CKX1, Cytokinin dehydrogenase 1, Oryza sativa

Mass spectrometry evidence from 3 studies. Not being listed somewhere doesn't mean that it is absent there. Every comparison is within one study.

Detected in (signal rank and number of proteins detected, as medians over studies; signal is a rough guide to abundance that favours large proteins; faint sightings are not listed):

* leaf (Oryza sativa with Magnaporthe oryzae) | rank 890 of 1600 (1 study)
* leaf | rank 3600 of 7700 (2 studies, 2200 to 5000)
* seed | rank 3900 of 6000 (1 study)